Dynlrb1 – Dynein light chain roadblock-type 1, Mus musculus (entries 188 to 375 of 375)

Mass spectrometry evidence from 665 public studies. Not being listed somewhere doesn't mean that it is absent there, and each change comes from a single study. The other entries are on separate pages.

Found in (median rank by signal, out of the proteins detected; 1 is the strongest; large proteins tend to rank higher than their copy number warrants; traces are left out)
MIN6 cells | rank 2100 of 5600 (2 studies, 1900 to 2200)
fibroblasts | rank 2200 of 6400 (2 studies, 1300 to 3000)
peritoneal mast cells | rank 1900 of 4700 (1 study)
osteoclasts | rank 1600 of 3400 (1 study)
ear dermis | rank 1200 of 2000 (1 study)
somites | rank 2400 of 7500 (1 study)
liver | rank 2000 of 5300 (58 studies, middle half 1500 to 2600)
cortical astrocytes | rank 1700 of 3900 (2 studies, 820 to 2700)
colon | rank 1600 of 3400 (11 studies, middle half 1300 to 1800)
CGR8 cells | rank 2200 of 6000 (1 study)
peritoneal exudate cells | rank 2000 of 4700 (1 study)
lens | rank 1600 of 3100 (2 studies, 1500 to 1600)
cardiac endothelial cells | rank 1300 of 2100 (1 study)
immortalized macrophages | rank 2000 of 4900 (1 study)
spermatogonia | rank 2200 of 5900 (2 studies, 1600 to 2900)
quadriceps muscle | rank 1600 of 3100 (3 studies, 1200 to 1700)
ileum | rank 1800 of 3800 (2 studies, 780 to 2800)
back skin dermis | rank 1300 of 1900 (1 study)
lung neutrophils | rank 1800 of 3800 (1 study)
muscle satellite cells | rank 1500 of 2700 (1 study)
femur | rank 1800 of 3700 (2 studies, 640 to 3000)
tendon | rank 1600 of 3000 (2 studies, 1500 to 1800)
kidney medullary cells | rank 2000 of 4200 (1 study)
late 2-cell embryo | rank 2200 of 5200 (2 studies, 1800 to 2500)
natural killer cells | rank 2000 of 4600 (2 studies, 870 to 3200)
naive CD4+ T cells | rank 1700 of 3100 (1 study)
activated B cells | rank 2700 of 7800 (2 studies, 1900 to 3500)
visceral adipose tissue | rank 2400 of 6300 (2 studies, 1800 to 3100)
gastruloids | rank 2200 of 5000 (1 study)
KP-1 cells | rank 1900 of 3600 (1 study)
cancer-associated fibroblasts | rank 2300 of 5500 (1 study)
Ba/F3 cells | rank 2200 of 4900 (3 studies, 1800 to 2200)
anterior presomitic mesoderm | rank 2800 of 7500 (1 study)
distal colon | rank 2500 of 6000 (1 study)
late 1-cell embryo | rank 2300 of 5200 (2 studies, 2000 to 2600)
cortical GFP-negative cells | rank 2000 of 3900 (2 studies, 1500 to 2500)
Y1 cells | rank 1900 of 3400 (1 study)
aortic root | rank 1600 of 2400 (1 study)
morula | rank 2200 of 4300 (2 studies, 1000 to 3300)
C2C12 cells | rank 2600 of 6100 (2 studies, 1500 to 3700)
activated splenocytes | rank 2400 of 5000 (1 study)
tibialis anterior muscle | rank 1700 of 2800 (1 study)
Hoxb8-FL cells | rank 1700 of 2600 (1 study)
skin fibroblasts | rank 2500 of 5400 (1 study)
proximal colon | rank 2600 of 5900 (1 study)
AML cells | rank 2500 of 5600 (1 study)
4-cell embryo | rank 2000 of 3600 (2 studies, 1100 to 3000)
MII oocytes | rank 2400 of 5200 (3 studies, 840 to 2700)
Th17 cells | rank 2300 of 4600 (2 studies, 970 to 3600)
cortical neurons (Mus musculus with West Nile virus) | rank 2400 of 4800 (1 study)
T cells | rank 2700 of 6100 (3 studies, 1100 to 3100)
kidney tubules | rank 2700 of 6100 (2 studies, 2600 to 2700)
8-cell embryo | rank 2200 of 3900 (2 studies, 1000 to 3300)
hepatocytes | rank 2800 of 6600 (3 studies, 1200 to 4300)
posterior presomitic mesoderm | rank 3000 of 7400 (1 study)
round spermatids | rank 2700 of 6100 (2 studies, 2600 to 2900)
muscle stem cells | rank 2700 of 5900 (2 studies, 2000 to 3300)
synovial fluid cells | rank 2000 of 3100 (1 study)
muscle | rank 2100 of 3500 (2 studies, 2000 to 2200)
J774A.1 cells | rank 2800 of 5900 (1 study)
cultured microglia | rank 3000 of 7000 (1 study)
adipose tissue | rank 2900 of 6500 (1 study)
ML-1 cells | rank 3100 of 7000 (1 study)
colon epithelial cells | rank 3100 of 6800 (3 studies, 1000 to 5200)
pelvis | rank 3000 of 6100 (1 study)
sublingual gland | rank 2400 of 3900 (1 study)
paw skin | rank 3300 of 6900 (2 studies, 2800 to 3700)
forearm bone | rank 3100 of 6400 (1 study)
LLC cells | rank 3000 of 5500 (1 study)
B16 cells | rank 3000 of 5600 (1 study)
primary neurons | rank 2900 of 5000 (2 studies, 570 to 5200)
submandibular gland | rank 2500 of 3900 (1 study)
subcutaneous adipose tissue | rank 3800 of 8700 (1 study)
lineage-negative bone marrow cells | rank 2600 of 4000 (1 study)
NSC-34 cells | rank 3300 of 6300 (1 study)
induced regulatory T cells | rank 2600 of 3800 (1 study)
bone marrow monocytes | rank 2700 of 4100 (1 study)
E0771 cells | rank 3300 of 6000 (1 study)
marginal zone B cells | rank 3000 of 4900 (1 study)
splenic marginal zone B cells | rank 3000 of 4900 (1 study)
kidney glomerulus | rank 4200 of 8800 (1 study)
spinal cord neural stem cells | rank 3300 of 5400 (1 study)
pancreatic epithelial cells | rank 3400 of 5400 (1 study)
N9 microglia | rank 3700 of 6300 (1 study)
calvaria | rank 3200 of 4600 (1 study)
diaphragm | rank 3800 of 6100 (1 study)
B cells | rank 4200 of 6800 (2 studies, 3900 to 4500)
spinal cord macrophages | rank 4800 of 8400 (1 study)
blood myeloid cells | rank 4100 of 6000 (1 study)
bone marrow inflammatory monocytes | rank 4400 of 6700 (1 study)
hippocampal graft (Homo sapiens with Mus musculus) | rank 4900 of 7600 (1 study)
lymph node T cells | rank 4800 of 7000 (1 study)
thoracic aorta | rank 5400 of 7900 (1 study)

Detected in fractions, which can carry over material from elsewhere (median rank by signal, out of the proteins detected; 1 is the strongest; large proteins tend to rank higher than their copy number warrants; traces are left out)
cortical neuron neurites, neurites | rank 120 of 4500 (1 study)
cortical neuron soma, soma | rank 150 of 5800 (1 study)
iKras PDAC cells, OOPS organic phase | rank 270 of 2600 (1 study)
neocortex, 80S ribosomes | rank 350 of 2200 (1 study)
small intestinal epithelial cells, membranes | rank 600 of 6400 (1 study)
bone marrow neutrophils, neutrophil extracellular traps (Mus musculus with SFTS virus) | rank 560 of 4200 (1 study)
inferior colliculus, synaptosome-enriched P2 fraction | rank 610 of 4700 (1 study)
bone marrow neutrophils, neutrophil extracellular traps | rank 650 of 4600 (1 study)
bone marrow, cytoplasm | rank 830 of 7300 (1 study)
cancer-associated fibroblasts, culture medium | rank 590 of 3400 (1 study)
hippocampus, synaptosomes | rank 730 of 5000 (3 studies, 490 to 1700)
mesothelial cells, membranes | rank 810 of 6000 (1 study)
hippocampus, soluble fraction | rank 410 of 1500 (1 study)
GT1-7 cells, mitochondria | rank 670 of 3400 (1 study)
E0771 LM2 cells, plasma membrane | rank 710 of 3300 (1 study)
astrocytes, culture medium | rank 740 of 3400 (1 study)
stem cells, chromatin | rank 850 of 4300 (1 study)
retina photoreceptor segments, photoreceptor segments | rank 770 of 3000 (1 study)
frontal cortex, synaptosomes | rank 790 of 3100 (1 study)
cortical cultures, culture medium (Mus musculus with Human alphaherpesvirus 1) | rank 730 of 2600 (1 study)
synaptosomes | rank 810 of 3000 (1 study)
cerebral cortex, synaptoneurosomes | rank 1400 of 8600 (1 study)
GT1-7 cells, light organelle pellet | rank 970 of 3500 (1 study)
gonadal white adipocytes, culture medium | rank 1400 of 6900 (1 study)
brain, synaptoneurosomes | rank 1100 of 4300 (1 study)
embryonic stem cells, nucleus | rank 1400 of 6700 (1 study)
lung, nuclear extract | rank 1500 of 7400 (1 study)
kidney, nuclear extract | rank 1500 of 7200 (1 study)
hippocampus, cytosol | rank 1600 of 7800 (1 study)
mesothelial cells, cytosol | rank 1200 of 4200 (1 study)
small intestinal epithelial cells, cytosol | rank 1400 of 4900 (1 study)
brain microvessels, microvascular fragments | rank 2000 of 9100 (1 study)
cerebral cortex, cytosol | rank 1900 of 8200 (1 study)
cerebral cortex, synaptosomes | rank 2000 of 8100 (1 study)

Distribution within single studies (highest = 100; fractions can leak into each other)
left ventricle 100, right ventricle 62, left atrium 49, right atrium 42
thymus 100, lung 80, spleen 66, kidney 35
MII oocytes 100, late 1-cell embryo 81, late 2-cell embryo 78, 4-cell embryo 61, down to blastocyst 38
skeletal muscle 100, muscle-tendon junction 54, tendon 15
BV-2 cells 100, microglia 25, cultured microglia 9
brain 100, kidney 51, liver 38
brain 100, heart 93, kidney 81, subcutaneous white adipose tissue 72, down to spleen 6
dorsal root ganglion 100, sciatic nerve 82, dorsal spinal cord 77, paw skin 25
fractions of neural stem cells: cytosol 100, whole 79, nucleus 29
fractions of 4T1 cells: 2800 g pellet 100, large extracellular vesicles 80, blebbisomes 51, small extracellular vesicles 22, down to motile vesicles 10

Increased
secreted proteins in concentrated culture supernatant of mouse 9091 pancreatic cancer cells; trametinib plus nintedanib (3 days) vs untreated: 2-fold (n=3)
primary B cells from mouse lymph nodes; activated vs naive: 7.8-fold (n=3)
B cells purified from lymph nodes of adult C57BL/6 mice; anti-IgM (40 h) vs naive: 2.3-fold (n=3)
B cells purified from lymph nodes of adult C57BL/6 mice; anti-IgM + anti-CD40 (40 h) vs naive: 2.5-fold (n=3)
B cells purified from lymph nodes of adult C57BL/6 mice; anti-IgM + anti-CD40 + IL-4 (40 h) vs naive: 2.7-fold (n=3)
B cells purified from lymph nodes of adult C57BL/6 mice; anti-IgM + IL-4 (40 h) vs naive: 2.1-fold (n=3)
mouse CCE embryonic stem cells; wild-type LSD1 rescue vs Lsd1 knockout: 1.5-fold (n=4)
mouse CCE embryonic stem cells; catalytic-mutant LSD1 (A540E/K662A) rescue vs Lsd1 knockout: 1.6-fold (n=4)
medium conditioned for 24 h by gonadal white adipose tissue adipocytes from high-fat-diet-fed mice; medium from Atg7 knockout adipocytes vs medium from wild type adipocytes, both on high-fat diet: 2-fold (n=4)
whole lenses of postnatal day 30 C57BL/6J mice vs whole lenses of postnatal day 1 C57BL/6J mice; postnatal day 30 vs postnatal day 1, wild type: 1.3-fold (n=3)
cultured primary mouse mast cells; IgE and IL-4 vs untreated: 1.5-fold (n=4)
cultured primary mouse mast cells; IL-4 and IL-33 vs untreated: 1.7-fold (n=4)
NIH 3T3 mouse fibroblasts embedded in 3D collagen type I matrices; anoxia vs normoxia, both in soft collagen matrix: 1.6-fold (n=3)
superior mesenteric artery of 14-week-old mice; smooth muscle-specific LRP1 knockout vs wild type: quantified only in LRP1 knockout (n=4)
tear fluid of C57BL/6 mice; female vs male, in aged mice: 2.7-fold (n=9)

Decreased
blastocysts from C57BL/6J female x PWK/PhJ male mice, cultured in vitro from 8-cell embryos vs full-grown oocytes of C57BL/6J female mice; blastocyst vs full-grown oocyte: 1.6-fold (n=2)
EpCAM+ colonic epithelial cells sorted from distal colon of C57BL/6 mice; wild-type C. rodentium-attached cells (6 dpi) vs uninfected: 2-fold (n=3)
EpCAM+ colonic epithelial cells sorted from distal colon of C57BL/6 mice; CRM12 C. rodentium-attached cells (6 dpi) vs uninfected: 1.8-fold (n=3)
cultured mouse cells with mutant ZNG1 vs cultured mouse cells with wild-type ZNG1; ZNG1 mutant vs wild type, both with Beng50: 1.5-fold (n=4)
mouse embryonic fibroblasts and early iPSC colonies during reprogramming with Yamanaka factors; CYLD-deficient vs wild-type, day 3 of reprogramming: 3.4-fold (n=3)
mouse embryonic fibroblasts and early iPSC colonies during reprogramming with Yamanaka factors; CYLD-deficient vs wild-type, day 4 of reprogramming: 3.6-fold (n=3)
mouse E14Tg2a embryonic stem cells; 2iL to serum/LIF for 3 days vs 2iL: 1.7-fold (n=3)
mouse HL-1 cardiomyocyte cells; hypoxia (10% O2) 24 h vs normoxia: 1.7-fold (n=3)
mouse HL-1 cardiomyocyte cells; hypoxia (10% O2) 48 h vs normoxia: 1.7-fold (n=3)
immortalised bone marrow-derived macrophages (iBMDM) from mice, control sgRNA; LPS (6 h) vs untreated: 1.5-fold (n=4)
oocyte-like cells (mini-oocytes) induced in culture from mouse embryonic stem cells vs fully grown oocytes collected from ovaries of mice; 4F mini-oocytes (day 21) vs in vivo fully grown oocytes: 2.6-fold (n=3)
mouse NIH/3T3 fibroblasts; cycloheximide vs control: 3.7-fold (n=4)
primary hepatocytes isolated from liver of adult male C57BL/6NTac mice and 2D-cultured vs liver of adult male C57BL/6NTac mice; 24 h 2D culture of primary hepatocytes vs whole liver: 4.2-fold (n=8)
sorted male germ cells from mouse testis; zygotene vs leptotene spermatocytes: 1.7-fold (n=3)
triceps muscle of mice; exercise training vs sedentary: 2-fold (n=5)

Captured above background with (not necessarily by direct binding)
cerebral cortex of E18.5 mouse embryos; anti-Menin pull-down vs control IgG pull-down: quantified only in Menin IP (n=2)
anti-FLAG pull-downs from Atg7 knockout mouse embryonic fibroblasts; ATG7(1) pull-down vs empty vector pull-down: 2.3-fold (n=3)
anti-FLAG pull-downs from Atg7 knockout mouse embryonic fibroblasts; ATG7(2) pull-down vs empty vector pull-down: 6-fold (n=3)
pull-downs with biotinylated peptides from sciatic nerve axoplasm of mice; R3 peptide pull-down vs A3 control peptide pull-down: quantified only in R3 peptide (n=3)

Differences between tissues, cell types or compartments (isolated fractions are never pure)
extracellular vesicles from mouse 4T1 breast cancer cells; MoVes vs small EVs: 1.8-fold lower (n=3)
extracellular vesicles from mouse 4T1 breast cancer cells; MoVes vs large EVs: 8.8-fold lower (n=3)
Mus musculus; brain capillary fraction vs whole brain lysate: 2.8-fold lower (n=4)
Mus musculus; GFP-positive interneurons vs GFP-negative cells, both from sham mice: 4-fold higher (n=6)
Mus musculus; kidney vs brain: 2-fold lower (n=2)
Mus musculus nuclear extract; kidney vs liver, ZT4: 3.5-fold higher (n=3)
Mus musculus nuclear extract; kidney vs liver, ZT7: 2.9-fold higher (n=3)
heart tissue of mice; left atrium vs left ventricle: 1.9-fold lower (n=3)
Mus musculus; liver vs brain: 2.7-fold lower (n=2)
Mus musculus; lung vs kidney: 2-fold higher (n=3)
Mus musculus nuclear extract; lung vs liver, ZT7: 4.5-fold higher (n=3)
mouse neural stem cells; nucleus vs whole cell input: 2.6-fold lower (n=4)
mouse neural stem cells; nucleus vs cytosol: 3.4-fold lower (n=4)
Mus musculus; pDC vs cDC1: 3-fold lower (n=4)
Mus musculus; outer nuclear layer vs photoreceptor segments, in control mice: 3.1-fold lower (n=6)
soleus muscle of mice, dissected into parts; tendon vs central muscle: 6.3-fold lower (n=4)

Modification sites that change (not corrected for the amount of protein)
Y86 phosphotyrosine (P62627): mouse NMuMG mammary epithelial cells stably expressing the indicated construct; Fgfr2 lacking exon 18 vs full-length Fgfr2: 2.1-fold higher (n=3)